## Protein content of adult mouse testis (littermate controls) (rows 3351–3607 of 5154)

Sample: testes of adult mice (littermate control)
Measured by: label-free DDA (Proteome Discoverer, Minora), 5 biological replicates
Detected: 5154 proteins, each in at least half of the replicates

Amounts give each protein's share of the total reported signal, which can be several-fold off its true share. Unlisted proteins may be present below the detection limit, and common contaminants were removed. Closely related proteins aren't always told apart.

| gene | name | abundance (ppm) |
| --- | --- | --- |
| Usp40 | Ubiquitin carboxyl-terminal hydrolase 40 | 11 |
| Pggt1b | Geranylgeranyl transferase type-1 subunit beta | 11 |
| Vps26b | Vacuolar protein sorting-associated protein 26B | 11 |
| Rprd2 | Regulation of nuclear pre-mRNA domain-containing protein 2 | 11 |
| Wdr43 | WD repeat-containing protein 43 | 11 |
| Cdh2 | Cadherin-2 | 11 |
| Ift46 | Intraflagellar transport protein 46 homolog | 11 |
| Dnah5 | Dynein axonemal heavy chain 5 | 11 |
| Rab3b | Ras-related protein Rab-3B | 11 |
| Cps1 | Carbamoyl-phosphate synthase [ammonia], mitochondrial | 11 |
| Pold2 | DNA polymerase delta subunit 2 | 11 |
| Slc25a17 | Peroxisomal membrane protein PMP34 | 11 |
| Uqcc1 | Ubiquinol-cytochrome c reductase complex assembly factor 1 | 11 |
| Ca5b | Carbonic anhydrase 5B, mitochondrial | 11 |
| Vps25 | Vacuolar protein-sorting-associated protein 25 | 11 |
| Nup88 | Nuclear pore complex protein Nup88 | 11 |
| Vps51 | Vacuolar protein sorting-associated protein 51 homolog | 11 |
| Ube2f | NEDD8-conjugating enzyme UBE2F | 11 |
| Ssr3 | Translocon-associated protein subunit gamma | 11 |
| Pitpnb | Phosphatidylinositol transfer protein beta isoform | 11 |
| Dnajc5 | DnaJ homolog subfamily C member 5 | 11 |
| Vta1 | Vacuolar protein sorting-associated protein VTA1 homolog | 11 |
| Lnpep | Leucyl-cystinyl aminopeptidase | 11 |
| Kank3 | KN motif and ankyrin repeat domain-containing protein 3 | 11 |
| Selenoh | Selenoprotein H | 11 |
| Ctsa | Lysosomal protective protein | 11 |
| Serinc3 | Serine incorporator 3 | 11 |
| Srp19 | Signal recognition particle 19 kDa protein | 11 |
| Mcam | Cell surface glycoprotein MUC18 | 11 |
| Wapl | Wings apart-like protein homolog | 11 |
| Rad23a | UV excision repair protein RAD23 homolog A | 11 |
| Rab3a | Ras-related protein Rab-3A | 11 |
| Nudcd2 | NudC domain-containing protein 2 | 11 |
| Trmt112 | Multifunctional methyltransferase subunit TRM112-like protein | 11 |
| Nol8 | Nucleolar protein 8 | 11 |
| Mvd | Diphosphomevalonate decarboxylase | 11 |
| Polr2g | DNA-directed RNA polymerase II subunit RPB7 | 11 |
| Pdlim5 | PDZ and LIM domain protein 5 | 11 |
| Cpne3 | Copine-3 | 11 |
| Tpm3 | Tropomyosin alpha-3 chain | 11 |
| Fmod | Fibromodulin | 11 |
| Iqcg | Dynein regulatory complex protein 9 | 11 |
| Gtf2h1 | General transcription factor IIH subunit 1 | 11 |
| Clp1 | Polyribonucleotide 5'-hydroxyl-kinase Clp1 | 11 |
| Rpl22l1 | Ribosomal protein eL22-like 1 | 11 |
| Tbl1xr1 | F-box-like/WD repeat-containing protein TBL1XR1 | 11 |
| Rbbp9 | Serine hydrolase RBBP9 | 11 |
| Rwdd1 | RWD domain-containing protein 1 | 11 |
| Lonp2 | Lon protease homolog 2, peroxisomal | 11 |
| Zwint | Outer kinetochore KNL1 complex subunit ZWINT | 11 |
| Tp53bp1 | TP53-binding protein 1 | 11 |
| Snap91 | Clathrin coat assembly protein AP180 | 11 |
| C8a | Complement component C8 alpha chain | 11 |
| Entpd4 | Ectonucleoside triphosphate diphosphohydrolase 4 | 11 |
| Arl2 | ADP-ribosylation factor-like protein 2 | 11 |
| Ptpn2 | Tyrosine-protein phosphatase non-receptor type 2 | 11 |
| Cnot3 | CCR4-NOT transcription complex subunit 3 | 11 |
| Itm2b | Integral membrane protein 2B | 11 |
| Gtf2h4 | General transcription factor IIH subunit 4 | 11 |
| Ubqln1 | Ubiquilin-1 | 11 |
| Pphln1 | Periphilin-1 | 11 |
| Emd | Emerin | 11 |
| Gda | Guanine deaminase | 11 |
| Entpd5 | Ectonucleoside triphosphate diphosphohydrolase 5 | 11 |
| Limd2 | LIM domain-containing protein 2 | 11 |
| Tssk2 | Testis-specific serine/threonine-protein kinase 2 | 11 |
| Nme8 | Thioredoxin domain-containing protein 3 | 10 |
| Rfc3 | Replication factor C subunit 3 | 10 |
| Cd151 | CD151 antigen | 10 |
| Usp48 | Ubiquitin carboxyl-terminal hydrolase 48 | 10 |
| Exoc3 | Exocyst complex component 3 | 10 |
| Mdp1 | Magnesium-dependent phosphatase 1 | 10 |
| Sec23b | Protein transport protein Sec23B | 10 |
| Cpd | Carboxypeptidase D | 10 |
| Gale | UDP-glucose 4-epimerase | 10 |
| Stxbp3 | Syntaxin-binding protein 3 | 10 |
| Rhpn2 | Rhophilin-2 | 10 |
| Galc | Galactocerebrosidase | 10 |
| Anln | Anillin | 10 |
| Zcchc8 | Zinc finger CCHC domain-containing protein 8 | 10 |
| Cfi | Complement factor I | 10 |
| Luc7l | Putative RNA-binding protein Luc7-like 1 | 10 |
| Yme1l1 | ATP-dependent zinc metalloprotease YME1L1 | 10 |
| Ttk | Dual specificity protein kinase TTK | 10 |
| Elavl2 | ELAV-like protein 2 | 10 |
| Bbs9 | Protein PTHB1 | 10 |
| Acsbg2 | Long-chain-fatty-acid--CoA ligase ACSBG2 | 10 |
| Serpina10 | Protein Z-dependent protease inhibitor | 10 |
| Soat1 | Sterol O-acyltransferase 1 | 10 |
| Pip4p1 | Type 1 phosphatidylinositol 4,5-bisphosphate 4-phosphatase | 10 |
| Dnai4 | Dynein axonemal intermediate chain 4 | 10 |
| Epn2 | Epsin-2 | 10 |
| Hccs | Holocytochrome c-type synthase | 10 |
| Tamm41 | Phosphatidate cytidylyltransferase, mitochondrial | 10 |
| Tex10 | Testis-expressed protein 10 | 10 |
| Ppox | Protoporphyrinogen oxidase | 10 |
| Actn3 | Alpha-actinin-3 | 10 |
| Ptdss2 | Phosphatidylserine synthase 2 | 10 |
| Elmo1 | Engulfment and cell motility protein 1 | 10 |
| Stag3 | Cohesin subunit SA-3 | 10 |
| Ndufc2 | NADH dehydrogenase [ubiquinone] 1 subunit C2 | 10 |
| Fbxo6 | F-box only protein 6 | 10 |
| Ints6 | Integrator complex subunit 6 | 10 |
| Mindy4 | Probable ubiquitin carboxyl-terminal hydrolase MINDY-4 | 10 |
| Prok2 | Prokineticin-2 | 10 |
| Cfap418 | Cilia- and flagella-associated protein 418 | 10 |
| Dhx29 | ATP-dependent RNA helicase DHX29 | 10 |
| Flvcr2 | Choline/ethanolamine transporter FLVCR2 | 10 |
| Dnajb2 | DnaJ homolog subfamily B member 2 | 10 |
| Phf1 | PHD finger protein 1 | 10 |
| Mms19 | MMS19 nucleotide excision repair protein homolog | 10 |
| Rock1 | Rho-associated protein kinase 1 | 10 |
| Exosc8 | Exosome complex component RRP43 | 10 |
| Cfap97 | Cilia- and flagella-associated protein 97 | 10 |
| Brox | BRO1 domain-containing protein BROX | 10 |
| Bckdhb | 2-oxoisovalerate dehydrogenase subunit beta, mitochondrial | 10 |
| Polr2h | DNA-directed RNA polymerases I, II, and III subunit RPABC3 | 10 |
| Naa40 | N-alpha-acetyltransferase 40 | 10 |
| Nipsnap1 | Protein NipSnap homolog 1 | 10 |
| Hdhd3 | Haloacid dehalogenase-like hydrolase domain-containing protein 3 | 10 |
| Uqcc2 | Ubiquinol-cytochrome c reductase complex assembly factor 2 | 10 |
| Leo1 | RNA polymerase-associated protein LEO1 | 9.9 |
| Mettl13 | eEF1A lysine and N-terminal methyltransferase | 9.9 |
| Arfgap1 | ADP-ribosylation factor GTPase-activating protein 1 | 9.9 |
| Ndc1 | Nucleoporin NDC1 | 9.9 |
| Rab11fip3 | Rab11 family-interacting protein 3 | 9.9 |
| Ptbp3 | Polypyrimidine tract-binding protein 3 | 9.9 |
| Sec11a | Signal peptidase complex catalytic subunit SEC11A | 9.9 |
| Stx4 | Syntaxin-4 | 9.8 |
| Tyw5 | tRNA wybutosine-synthesizing protein 5 | 9.8 |
| Rrp9 | U3 small nucleolar RNA-interacting protein 2 | 9.8 |
| Deup1 | Deuterosome assembly protein 1 | 9.8 |
| Rab22a | Ras-related protein Rab-22A | 9.7 |
| Dgat1 | Diacylglycerol O-acyltransferase 1 | 9.7 |
| Cnbd2 | Cyclic nucleotide-binding domain-containing protein 2 | 9.7 |
| Tns2 | Tensin-2 | 9.7 |
| Gba2 | Non-lysosomal glucosylceramidase | 9.7 |
| Rabl6 | Rab-like protein 6 | 9.7 |
| Lyrm4 | LYR motif-containing protein 4 | 9.7 |
| Get1 | Guided entry of tail-anchored proteins factor 1 | 9.7 |
| Polr2c | DNA-directed RNA polymerase II subunit RPB3 | 9.7 |
| Lamtor2 | Ragulator complex protein LAMTOR2 | 9.7 |
| Asap1 | Arf-GAP with SH3 domain, ANK repeat and PH domain-containing protein 1 | 9.7 |
| Sorbs2 | Sorbin and SH3 domain-containing protein 2 | 9.7 |
| Mtif2 | Translation initiation factor IF-2, mitochondrial | 9.6 |
| Stx5 | Syntaxin-5 | 9.6 |
| Fam3c | Protein FAM3C | 9.6 |
| Zbbx | Zinc finger B-box domain-containing protein 1 | 9.6 |
| Itgav | Integrin alpha-V | 9.6 |
| Mrpl41 | Large ribosomal subunit protein mL41 | 9.6 |
| Nudt16 | U8 snoRNA-decapping enzyme | 9.6 |
| Ttc24 | Tetratricopeptide repeat protein 24 | 9.6 |
| Coro2a | Coronin-2A | 9.6 |
| Msra | Mitochondrial peptide methionine sulfoxide reductase | 9.6 |
| Nptn | Neuroplastin | 9.6 |
| Gpx8 | Probable glutathione peroxidase 8 | 9.6 |
| Mtmr3 | Phosphatidylinositol-3,5-bisphosphate 3-phosphatase MTMR3 | 9.6 |
| Acot6 | Acyl-coenzyme A thioesterase 6 | 9.5 |
| Ctnna2 | Catenin alpha-2 | 9.5 |
| Dnajc19 | Mitochondrial import inner membrane translocase subunit TIM14 | 9.5 |
| B2m | Beta-2-microglobulin | 9.5 |
| Sptlc1 | Serine palmitoyltransferase 1 | 9.5 |
| Rab28 | Ras-related protein Rab-28 | 9.5 |
| Senp3 | Sentrin-specific protease 3 | 9.5 |
| Mrpl37 | Large ribosomal subunit protein mL37 | 9.5 |
| Dhx36 | ATP-dependent DNA/RNA helicase DHX36 | 9.5 |
| Mrps22 | Small ribosomal subunit protein mS22 | 9.5 |
| Ubac1 | Ubiquitin-associated domain-containing protein 1 | 9.5 |
| Lypla2 | Acyl-protein thioesterase 2 | 9.5 |
| Tspan6 | Tetraspanin-6 | 9.5 |
| 73106907-73184782(-) |  | 9.4 |
| Stk38l | Serine/threonine-protein kinase 38-like | 9.4 |
| Timm17b | Mitochondrial import inner membrane translocase subunit Tim17-B | 9.4 |
| Bub1 | Mitotic checkpoint serine/threonine-protein kinase BUB1 | 9.4 |
| Pck2 | Phosphoenolpyruvate carboxykinase [GTP], mitochondrial | 9.4 |
| Pum1 | Pumilio homolog 1 | 9.4 |
| Dnaaf6 | Dynein axonemal assembly factor 6 | 9.4 |
| Hexa | Beta-hexosaminidase subunit alpha | 9.4 |
| Wdr70 | WD repeat-containing protein 70 | 9.4 |
| Plekhf2 | Pleckstrin homology domain-containing family F member 2 | 9.4 |
| Rmdn1 | Regulator of microtubule dynamics protein 1 | 9.4 |
| Ttc38 | Tetratricopeptide repeat protein 38 | 9.4 |
| Smarca2 | SWI/SNF-related matrix-associated actin-dependent regulator of chromatin subfamily A member 2 | 9.3 |
| Cpn2 | Carboxypeptidase N subunit 2 | 9.3 |
| Topbp1 | DNA topoisomerase 2-binding protein 1 | 9.3 |
| Ppie | Peptidyl-prolyl cis-trans isomerase E | 9.3 |
| Dip2b | Disco-interacting protein 2 homolog B | 9.3 |
| Dnajc21 | DnaJ homolog subfamily C member 21 | 9.3 |
| Tex2 | Testis-expressed protein 2 | 9.3 |
| Aspn | Asporin | 9.3 |
| Nbr1 | Next to BRCA1 gene 1 protein | 9.3 |
| Gyg1 | Glycogenin-1 | 9.3 |
| Nat8f1 | N-acetyltransferase 8F1 | 9.3 |
| Ralbp1 | RalA-binding protein 1 | 9.3 |
| Fam24a | Protein FAM24A | 9.3 |
| Stk3 | Serine/threonine-protein kinase 3 | 9.3 |
| Pcif1 | mRNA (2'-O-methyladenosine-N(6)-)-methyltransferase | 9.3 |
| Tpd52l1 | Tumor protein D53 | 9.3 |
| Jmy | Junction-mediating and -regulatory protein | 9.3 |
| Smap1 | Stromal membrane-associated protein 1 | 9.3 |
| Uap1 | UDP-N-acetylhexosamine pyrophosphorylase | 9.2 |
| Ltn1 | E3 ubiquitin-protein ligase listerin | 9.2 |
| Dtd1 | D-aminoacyl-tRNA deacylase 1 | 9.2 |
| Nqo1 | NAD(P)H dehydrogenase [quinone] 1 | 9.2 |
| Diaph2 | Protein diaphanous homolog 2 | 9.2 |
| Usp42 | Ubiquitin carboxyl-terminal hydrolase 42 | 9.2 |
| Necap1 | Adaptin ear-binding coat-associated protein 1 | 9.1 |
| Aida | Axin interactor, dorsalization-associated protein | 9.1 |
| Samd4a | Protein Smaug homolog 1 | 9.1 |
| Cc2d1a | Coiled-coil and C2 domain-containing protein 1A | 9.1 |
| Acsl4 | Long-chain-fatty-acid--CoA ligase 4 | 9.1 |
| Ptk2 | Focal adhesion kinase 1 | 9.1 |
| Capg | Macrophage-capping protein | 9.1 |
| Rhot2 | Mitochondrial Rho GTPase 2 | 9 |
| Minpp1 | Multiple inositol polyphosphate phosphatase 1 | 9 |
| Slc47a2 | Multidrug and toxin extrusion protein 2 | 9 |
| Map4k4 | Mitogen-activated protein kinase kinase kinase kinase 4 | 9 |
| Azgp1 | Zinc-alpha-2-glycoprotein | 9 |
| Frg1 | Protein FRG1 | 9 |
| Msrb3 | Methionine-R-sulfoxide reductase B3, mitochondrial | 9 |
| Crbn | Protein cereblon | 9 |
| Hyal5 | Hyaluronidase-5 | 9 |
| Pds5a | Sister chromatid cohesion protein PDS5 homolog A | 9 |
| Hip1r | Huntingtin-interacting protein 1-related protein | 9 |
| Tpd52 | Tumor protein D52 | 8.9 |
| Focad | Focadhesin | 8.9 |
| Arhgap17 | Rho GTPase-activating protein 17 | 8.9 |
| Nop16 | Nucleolar protein 16 | 8.9 |
| Bola1 | BolA-like protein 1 | 8.9 |
| Rabac1 | Prenylated Rab acceptor protein 1 | 8.9 |
| Kif2b | Kinesin-like protein KIF2B | 8.9 |
| Eps8l3 | Epidermal growth factor receptor kinase substrate 8-like protein 3 | 8.9 |
| Q80WR5 | UPF0688 protein C1orf174 homolog | 8.9 |
| Q810N5 | Uncharacterized protein C12orf60 homolog | 8.9 |
| Larp4 | La-related protein 4 | 8.9 |
| Sqstm1 | Sequestosome-1 | 8.9 |
| Lrrfip2 | Leucine-rich repeat flightless-interacting protein 2 | 8.9 |
| Mfap4 | Microfibril-associated glycoprotein 4 | 8.9 |
| Snap29 | Synaptosomal-associated protein 29 | 8.9 |
| Ube2e2 | Ubiquitin-conjugating enzyme E2 E2 | 8.9 |
| Zc3h11a | Zinc finger CCCH domain-containing protein 11A | 8.8 |
| Racgap1 | Rac GTPase-activating protein 1 | 8.8 |
| Rbm7 | RNA-binding protein 7 | 8.8 |
| Vipas39 | Spermatogenesis-defective protein 39 homolog | 8.8 |
| Smco2 | Single-pass membrane and coiled-coil domain-containing protein 2 | 8.8 |
| Fbxo22 | F-box only protein 22 | 8.8 |
| Magee1 | Melanoma-associated antigen E1 | 8.8 |
| Aox3 | Aldehyde oxidase 3 | 8.8 |
| Isca1 | Iron-sulfur cluster assembly 1 homolog, mitochondrial | 8.7 |
| Rusf1 | RUS family member 1 | 8.7 |
| Mrgbp | MRG/MORF4L-binding protein | 8.7 |
| Usp16 | Ubiquitin carboxyl-terminal hydrolase 16 | 8.7 |
| Nedd4l | E3 ubiquitin-protein ligase NEDD4-like | 8.7 |
| Rnf2 | E3 ubiquitin-protein ligase RING2 | 8.7 |
| Scara5 | Scavenger receptor class A member 5 | 8.6 |
| S100a10 | Protein S100-A10 | 8.6 |
| Ctr9 | RNA polymerase-associated protein CTR9 homolog | 8.6 |